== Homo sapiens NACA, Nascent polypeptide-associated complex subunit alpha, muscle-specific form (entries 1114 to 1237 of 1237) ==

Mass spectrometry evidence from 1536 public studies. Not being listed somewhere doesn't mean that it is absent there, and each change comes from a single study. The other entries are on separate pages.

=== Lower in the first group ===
• day 3 vs day 0 of neuronal induction, 2D culture — human ReNcell neural stem cells differentiated into neurons — 1.9-fold (n=2)
• day 8 vs day 0 of neuronal induction, 2D culture — human ReNcell neural stem cells differentiated into neurons — 2.2-fold (n=2)
• day 18 vs day 0 of neuronal induction, 2D culture — human ReNcell neural stem cells differentiated into neurons — 2.3-fold (n=2)
• day 3 vs day 0 of neuronal induction, 3D culture — human ReNcell neural stem cells differentiated into neurons — 1.5-fold (n=2); this study has 2 more such comparisons
• palbociclib 6 days vs 2 days — human RPE1 cells arrested in G1 with palbociclib — 1.3-fold (n=3)
• CTCF degradation by IAA (48 h) vs untreated — human SEM B-cell acute lymphoblastic leukemia cells carrying an auxin-inducible degron on CTCF — 1.4-fold (n=3)
• ST8Sia2 siRNA silencing vs transfection reagent alone, both infected with T. cruzi — human SH-SY5Y neuroblastoma cells infected with Trypanosoma cruzi — 1.9-fold (n=3)
• retinoic acid in 10% FBS for 6 days vs undifferentiated — human SH-SY5Y neuroblastoma cells — 2.8-fold (n=3)
• retinoic acid then retinoic acid plus TPA in 10% FBS for 6 days vs undifferentiated — human SH-SY5Y neuroblastoma cells — 2.3-fold (n=3)
• retinoic acid in 3% FBS for 6 days vs undifferentiated — human SH-SY5Y neuroblastoma cells — 2.1-fold (n=3)
• retinoic acid then retinoic acid plus TPA in 3% FBS for 6 days vs undifferentiated — human SH-SY5Y neuroblastoma cells — 1.8-fold (n=3)
• 2 days after wounding vs 1 day after wounding — full-thickness skin biopsies from leg wounds of healthy older adults — 1.5-fold (n=14)
• periprosthetic joint infection vs non-infectious arthroplasty failure — sonicate fluid from arthroplasty components removed at revision surgery from people — 1.5-fold (n=24)
• FB23-2 (8 µM, 24 h) vs DMSO — patient-derived SU-DIPGXIII diffuse midline glioma cells — 2-fold (n=3)
• postoperative leakage vs no leakage, day 3 after surgery — postoperative abdominal drain fluid from patients after pancreatic surgery — 1.6-fold (n=14)
• oxaliplatin vs untreated, both with scramble siRNA — human SW620 colorectal cancer cells — 4.2-fold (n=3)
• oxaliplatin vs untreated, both with OGT knockdown — human SW620 colorectal cancer cells — 2.2-fold (n=3)
• 20 nm ammonium gold nanoparticles (15 µg/mL, 24 h) vs untreated — undifferentiated human THP-1 monocytic cells — 1.7-fold (n=3)
• M1 polarisation (IFN-γ and LPS) vs unpolarised M0 — serum-free conditioned medium from PMA-differentiated human THP-1 macrophages — quantified only in M0 (n=3)
• DON vs untreated — human U1 promonocytic cells latently infected with HIV-1 — 1.5-fold (n=3)
• DON plus prostratin vs untreated — human U1 promonocytic cells latently infected with HIV-1 — 1.6-fold (n=3)
• DON vs untreated — human U937 promonocytic cells — 2-fold (n=3)
• DON plus prostratin vs untreated — human U937 promonocytic cells — 1.9-fold (n=3)

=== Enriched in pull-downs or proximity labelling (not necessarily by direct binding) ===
• KRAS G12C PhastID pull-down vs no-bait control — PhastID proximity-labeling streptavidin pull-downs from human A549 cells — 11-fold (n=3)
• KRAS G12D PhastID pull-down vs no-bait control — PhastID proximity-labeling streptavidin pull-downs from human A549 cells — 31-fold (n=3)
• KRAS G12V PhastID pull-down vs no-bait control — PhastID proximity-labeling streptavidin pull-downs from human A549 cells — 30-fold (n=3)
• NDUFAF5-HA pull-down vs mock — anti-HA pull-downs from cultured human cells — quantified only in NDUFAF5-HA (n=5)
• TurboID-KCNK3 pull-down vs YFP or empty-vector control — streptavidin pull-downs of biotinylated proteins from human cells expressing TurboID constructs — 3.3-fold (n=4)
• BioID2-CRBN pull-down vs control — streptavidin pull-downs of biotinylated proteins from cultured human epithelial cells expressing BioID2 constructs — 6.4-fold (n=5)
• BirA*-METTL16 (N-terminal) pull-down vs NLS-BirA* — streptavidin BioID pull-downs from human HEK293 T-REx Flp-In cells — 5.7-fold (n=3)
• BirA-ADAR1 p110 vs BirA-GFP, untreated — BioID proximity-labeling pull-downs from human Flp-In T-REx 293 cells — quantified only in p110 untreated (n=3)
• BirA-ADAR1 p150 vs BirA-GFP, untreated — BioID proximity-labeling pull-downs from human Flp-In T-REx 293 cells — quantified only in p150 untreated (n=3)
• BirA-ADAR1 p150 vs BirA-GFP, both interferon alpha 2a treated — BioID proximity-labeling pull-downs from human Flp-In T-REx 293 cells — quantified only in p150 IFN (n=3)
• BirA-ADAR1 p150 vs BirA-GFP, both poly(I:C) treated — BioID proximity-labeling pull-downs from human Flp-In T-REx 293 cells — 2.6-fold (n=3)
• BirA-ADAR1 p150 EAA mutant vs BirA-GFP, both interferon alpha 2a treated — BioID proximity-labeling pull-downs from human Flp-In T-REx 293 cells — quantified only in p150 EAA IFN (n=3)
• anti-FLAG (FLAG-TCF7L1) pull-down vs IgG control — chromatin immunoprecipitates from doxycycline-induced human H9-TCF7L1 embryonic stem cells — quantified only in FLAG-TCF7L1 (n=3)
• HUWE1 pull-down vs IgG control, HUWE1-WT cells — immunoprecipitates from human HCT116 cells with the wild-type HUWE1 cysteine re-introduced at the endogenous locus — quantified only in WT HUWE1 IP (n=3)
• Kir2.1 wild-type BioID vs transmembrane control BioID — BirA*-FLAG bait BioID streptavidin pull-downs from human Flp-In T-REx 293 cells — 5.3-fold (n=3)
• Kir2.1 Δ314-315 mutant BioID vs transmembrane control BioID — BirA*-FLAG bait BioID streptavidin pull-downs from human Flp-In T-REx 293 cells — 38-fold (n=3)
• SH-SZT2 pull-down (starved) vs SH-GFP pull-down — anti-Strep pull-downs from human HEK293 Flp-In T-REx cells inducibly expressing SH-tagged bait — 72-fold (n=6)
• RNPS1 C-terminal deletion-TurboID vs NLS-TurboID control — streptavidin pull-downs of biotinylated proteins from human HEK293 Flp-In T-REx cells expressing FLAG-TurboID constructs — quantified only in RNPS1 DelC (n=4)
• full-length RNPS1-UltraID vs NLS-UltraID control — streptavidin pull-downs of biotinylated proteins from human HEK293 Flp-In T-REx cells expressing Myc-UltraID constructs — 3-fold (n=4)
• TurboID-TTC5 pull-down vs untagged cells, both DMSO — streptavidin pull-downs of biotinylated proteins from human Flp-In T-REx HEK293 cells — 2.1-fold (n=2)
• BioID2-RPA1 pull-down vs parental cells without bait, untreated — streptavidin pull-downs of biotinylated proteins from human HEK293 Flp-In T-REx cells — quantified only in RPA1 untreated (n=3)
• BioID2-RPA3 pull-down vs parental cells without bait, untreated — streptavidin pull-downs of biotinylated proteins from human HEK293 Flp-In T-REx cells — quantified only in RPA3 untreated (n=3)
• EHMT2-BirA*Flag pull-down vs BirA*Flag alone — streptavidin pull-downs from human HEK293 cells — 7.5-fold (n=3)
• YAP1 antibody IP in parental cells vs YAP1 antibody IP in YAP1 knockout cells — endogenous immunopurifications from human HEK293A cells — 3.4-fold (n=3)
• StrepII-GIGYF2 pull-down vs mock transfection beads — StrepII pull-downs from human HEK293T cells — 2.5-fold (n=3)
• GFP-TRIB2 pull-down vs GFP alone — anti-GFP pull-downs from human HEK293T cells transiently expressing GFP-fusion proteins — quantified only in TRIB2 (n=3)
• ALFA-calnexin pull-down vs empty vector pull-down — anti-ALFA pull-downs from human HEK293T CNX knockout cells — quantified only in ALFA-CNX (n=3)
• BioID2-MAP4K4 (N-terminal fusion) pull-down vs BioID2 alone — streptavidin pull-downs of biotinylated proteins from human HEK-293T cells expressing BioID2 — 4.1-fold (n=3)
• nucleosome pull-down vs empty beads — streptavidin-bead pull-downs from human HEK293T cell lysate — 21-fold (n=3)
• BioID2-LRRK2 pull-down vs BioID2 tag alone — BioID2 streptavidin pull-downs from human HEK293T cells — 2.3-fold (n=9)
• TOMM22-FLAG pull-down vs empty vector pull-down — anti-FLAG pull-downs from mitochondria of human HEK293T cells — 3.6-fold (n=4)
• RPL28-9xFLAG pull-down vs parental HEK293T pull-down — anti-FLAG pull-downs from human HEK293T cells — 2-fold (n=4)
• RPS18-9xFLAG pull-down vs parental HEK293T pull-down — anti-FLAG pull-downs from human HEK293T cells — 2.1-fold (n=4)
• NUDT5-3xFlag pull-down vs untagged control pull-down — anti-FLAG pull-downs from human HEK293T cells — 3.6-fold (n=3, technical repeats)
• NUDT5 Y74F-3xFlag pull-down vs untagged control pull-down — anti-FLAG pull-downs from human HEK293T cells — 4.1-fold (n=3, technical repeats)
• EVI1 pull-down vs IgG control — anti-EVI1 RIME pull-downs from human HNT34 cells — quantified only in EVI1 pull-down (n=2)
• UltraID-MALT1 wild type vs UltraID-P2A-MALT1 control — streptavidin pull-downs of biotin-labelled proteins from MALT1-knockout Jurkat cells reconstituted with UltraID constructs — quantified only in UltraID-MALT1 wt (n=3)
• UltraID-MALT1 R518A vs UltraID-P2A-MALT1 control — streptavidin pull-downs of biotin-labelled proteins from MALT1-knockout Jurkat cells reconstituted with UltraID constructs — quantified only in UltraID-MALT1 R518A (n=3)
• TRIM24 pull-down vs IgG — RIME pull-downs from human MCF-7 cells — 2.5-fold (n=4)
• BioID2-NRBP1 pull-down vs BioID2 alone — streptavidin pull-downs of biotinylated proteins from human MDA-MB-231 cells expressing myc-BioID2, grown with biotin — 8.1-fold (n=3)
• anti-BCOR pull-down vs rabbit IgG, DMSO-treated cells — RIME pull-downs from human OCI-Ly7 lymphoma cells — 2.8-fold (n=4)
• surface biotinylation pull-down vs non-biotinylated control — KMT2A-rearranged B-cell precursor acute lymphoblastic leukemia patient-derived xenograft cells isolated from spleens of NSG mice — quantified only in Biotinylated (n=11)
• anti-TBC1D4 pull-down (basal) vs control IgG — anti-TBC1D4 immunoprecipitates from human skeletal muscle — 11-fold (n=4)
• anti-TBC1D4 pull-down (insulin-stimulated) vs control IgG — anti-TBC1D4 immunoprecipitates from human skeletal muscle — 11-fold (n=4)
• poly(I:C) vs poly(C) — nucleic acid affinity pull-downs from lysates of human THP-1 cells — 2.4-fold (n=4)
• vIRF1 AAA mutant pull-down vs GFP pull-down — anti-Strep pull-downs from KSHV-infected human TREx-BCBL1-RTA cells expressing strep-tagged proteins — quantified only in vIRF1 AAA (n=2)
• EVI1 pull-down vs IgG control — anti-EVI1 RIME pull-downs from human UCSD/AML1 cells — quantified only in EVI1 pull-down (n=2)

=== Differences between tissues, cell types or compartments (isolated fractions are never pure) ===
• embryonal carcinoma cells vs foreskin fibroblasts — Homo sapiens — 2.7-fold higher (n=3)
• anion exchange early peak vs protein extract — guanidine-HCl extracts of thoracic aortic aneurysm tissue from patients — 11-fold higher (n=3)
• anion exchange late peak vs early peak — guanidine-HCl extracts of thoracic aortic aneurysm tissue from patients — 14-fold lower (n=3)
• nucleus vs cytosol, resting cells — Homo sapiens CD4+ T cells — 5.8-fold lower (n=3)
• membrane/organelle fraction vs cytosol, resting cells — Homo sapiens CD4+ T cells — 3.4-fold lower (n=3)
• supermeres vs extracellular vesicle pellet, 2D culture — conditioned medium of human DiFi colorectal cancer cells — 3.6-fold higher (n=3)
• embryonic stem cells vs foreskin fibroblasts — Homo sapiens — 2.2-fold higher (n=3)
• fibroblasts vs embryonic stem cells — Homo sapiens — 2.1-fold lower (n=3)
• foreskin fibroblasts vs HS980 embryonic stem cells — Homo sapiens — 1.4-fold lower (n=3)
• nuclear vs cytoplasmic fraction, mock-infected — Homo sapiens foreskin fibroblasts — 11-fold lower (n=3)
• nuclear fraction vs cytoplasmic fraction — Homo sapiens HEK293F cells — 4.2-fold lower (n=4)
• microsomes vs cell lysate — human HEK293T cells expressing cleavable epitope-tagged REEP5 — 1.8-fold lower (n=3)
• microsomes vs cell lysate — human HEK293T cells expressing cleavable epitope-tagged SEC61b — 2-fold lower (n=3)
• 100,000 g pellet vs 10,000 g pellet — extracellular vesicles from conditioned medium of human Jurkat cells — 1.8-fold lower (n=3)
• KURAMOCHI vs NIHOVCAR3 cells — Homo sapiens — 1.6-fold lower (n=6)
• liver sinusoidal endothelial cells vs hepatocytes — Homo sapiens — 3.8-fold higher (n=3)
• low-density vs normal-density neutrophils, both from G-CSF-treated donors — Homo sapiens — 2.8-fold higher (n=6)
• MoVes vs small EVs — extracellular vesicles from human MDA-MB-231 breast cancer cells — 1.6-fold lower (n=3)
• monocytes vs CD8+ T cells — Homo sapiens — 1.9-fold lower (n=4)
• RKO cells vs iPSCs — Homo sapiens — 4.7-fold higher (n=3)
• small extracellular vesicles vs cell lysate — human SW480 colorectal cancer cells — 5.7-fold lower (n=3)
• large extracellular vesicles vs cell lysate — human SW480 colorectal cancer cells — 4.4-fold lower (n=3)
• small membrane-bound remnants vs cell lysate — human SW480 colorectal cancer cells — 3.2-fold lower (n=3)
• small extracellular vesicles vs cell lysate — human SW620 colorectal cancer cells — 29-fold lower (n=3)
• large extracellular vesicles vs cell lysate — human SW620 colorectal cancer cells — 8.2-fold lower (n=3)
• small membrane-bound remnants vs cell lysate — human SW620 colorectal cancer cells — 3.9-fold lower (n=3)
• extruded nanovesicles vs whole cell lysate — Homo sapiens trophectoderm stem cells — 5.8-fold lower (n=5)
• extracellular vesicles vs whole cell lysate — Homo sapiens trophectoderm stem cells — 1.6-fold lower (n=6)

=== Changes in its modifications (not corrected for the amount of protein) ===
• K104 ubiquitination (diGly remnant on lysine) (F8VNW4): CCNF knockout vs wild type — human SH-SY5Y cells — 1.6-fold lower (n=4)
• K2005 GlyGly(K) remnant of ubiquitin and ISG15 conjugation (E9PAV3): ISG15 knockdown vs control — lipid droplets isolated from oleic acid-treated, Mycobacterium tuberculosis-infected human THP-1 macrophages — 5.6-fold lower (n=3)
• K63 acetylation (F8VZJ2): KANSL2 knockout vs wild type — human JJN3 multiple myeloma cells — 1.8-fold higher (n=4)
• S1018 phosphorylation (E9PAV3): 10% serum (10 min) vs untreated — human cardiac myocytes (HCM) in culture — 4.4-fold lower (n=4)
• S1018 phosphorylation (E9PAV3): 10% serum (10 min) vs untreated — human HepG2 cells — 210-fold higher (n=4)
• S1342 phosphorylation (E9PAV3): 10% serum (10 min) vs untreated — human cardiac myocytes (HCM) in culture — 6.4-fold lower (n=4)
• S1342 phosphorylation (E9PAV3): 10% serum (10 min) vs untreated — human HepG2 cells — 110-fold higher (n=4)
• S1623 phosphorylation (E9PAV3): 10% serum (10 min) vs untreated — human cardiac myocytes (HCM) in culture — 17-fold lower (n=4)
• S1623 phosphorylation (E9PAV3): advanced heart failure vs non-failing control — left ventricle myocardium of adult humans — 1.6-fold higher (n=8)
• S166 phosphorylation (Q13765): 2 µM rosiglitazone vs solvent control — differentiated human SGBS adipocytes at day 12 — 1.6-fold higher (n=4)
• S166 phosphorylation (Q13765): differentiated adipocytes (solvent) vs preadipocytes — differentiated human SGBS adipocytes at day 12 vs human SGBS preadipocytes — 1.6-fold lower (n=4)
• S1827 phosphorylation (E9PAV3): 10% serum (10 min) vs untreated — human MIA PaCa-2 cells — 3.7-fold lower (n=4)
• S1977 phosphorylation (E9PAV3): 10% serum (10 min) vs untreated — human HaCaT cells — 3.5-fold lower (n=4)
• S2029 phosphorylation (E9PAV3): vvDD-IL2 vaccinia virus infection vs mock — human PANC-1 pancreatic carcinoma cells — 2.1-fold lower (n=4)
• S2049 phosphorylation (E9PAV3): 10% serum (10 min) vs untreated — human cardiac myocytes (HCM) in culture — 4.8-fold higher (n=4)
• S2049 phosphorylation (E9PAV3): 10% serum (10 min) vs untreated — human HaCaT cells — 14-fold higher (n=4)
• S2054 phosphorylation (E9PAV3): 10% serum (10 min) vs untreated — human HaCaT cells — 5.2-fold lower (n=4)
• S2066 phosphorylation (E9PAV3): vvDD-IL2 vaccinia virus infection vs mock — human PANC-1 pancreatic carcinoma cells — 1.4-fold higher (n=4)
• S271 phosphorylation (E9PAV3): 10% serum (10 min) vs untreated — human cardiac myocytes (HCM) in culture — 5.3-fold lower (n=4)
• S585 phosphorylation (E9PAV3): advanced heart failure vs non-failing control — left ventricle myocardium of adult humans — 1.8-fold higher (n=8)
• S802 phosphorylation (E9PAV3): vvDD-IL2 vaccinia virus infection vs mock — human PANC-1 pancreatic carcinoma cells — 1.4-fold lower (n=4)
• S829 phosphorylation (E9PAV3): advanced heart failure vs non-failing control — left ventricle myocardium of adult humans — 1.9-fold higher (n=8)
• T1119 phosphorylation (E9PAV3): vvDD-IL2 vaccinia virus infection vs mock — human PANC-1 pancreatic carcinoma cells — 1.4-fold lower (n=4)
• T159 phosphorylation (Q13765): 30 min anti-IgM stimulation vs unstimulated, both with DMSO solvent — human BL-2 Burkitt lymphoma cells — 1.3-fold lower (n=2)
• T161 phosphorylation (Q13765): 2 µM rosiglitazone vs solvent control — differentiated human SGBS adipocytes at day 12 — 1.6-fold higher (n=4)
• T2022 phosphorylation (E9PAV3): cisplatin for 24 h vs untreated, V5-CT45 cells — human OVCAR5 ovarian cancer cells — 4.3-fold higher (n=4)